# Polar metabolites in microwave-fixed mouse hippocampus (vehicle-treated controls)

Adult mice were killed by high-power focused microwave irradiation, which heats the brain within a fraction of a second and stops enzyme activity before dissection. This preserves labile metabolites such as glycogen, glucose and lactate that otherwise shift after death. The hippocampus was dissected, extracted in aqueous methanol and analysed by gas chromatography–mass spectrometry after derivatization. These animals received only the vehicle used for streptozotocin in a diabetes study.

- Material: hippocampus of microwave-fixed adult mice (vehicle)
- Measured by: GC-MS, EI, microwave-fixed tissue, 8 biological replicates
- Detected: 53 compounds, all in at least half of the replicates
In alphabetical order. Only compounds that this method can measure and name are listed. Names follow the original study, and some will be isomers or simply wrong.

- 2-Oxoglutaric acid
- 3-Phosphoglyceric acid
- Adenine
- Alanine
- AMP
- Aspartic acid
- beta-Alanine
- Cholesterol
- Citric acid
- Creatinine
- Dehydroascorbic acid
- Dihydroxyacetone phosphate
- Fructose
- Fructose 6-phosphate
- Fumaric acid
- GABA
- Galactosamine
- Galactose
- Glucosamine
- Glucose
- Glucose 6-phosphate
- Glutamic acid
- Glutamine
- Glycerol 1-phosphate
- Glycine
- Glycogen
- Isoleucine
- Lactic acid
- Leucine
- Lysine
- Malic acid
- Mannose
- myo-Inositol
- N-Acetylaspartic acid
- Nicotinamide
- Palmitic acid
- Pantothenic acid
- Phenylalanine
- Phosphoenolpyruvic acid
- Phosphoric acid
- Proline
- Pyrophosphate
- Pyruvic acid
- Ribose 5-phosphate
- Serine
- Sorbitol
- Spermidine
- Stearic acid
- Succinic acid
- Taurine
- Threonine
- Tyrosine
- Valine

The list covers glycolytic and pentose-phosphate intermediates, TCA-cycle acids, amino acids, the neurotransmitters glutamate and GABA, and the neuronal marker N-acetylaspartate. Cholesterol and fatty acids were measured in a polar methanol extract, so they may not reflect total tissue levels.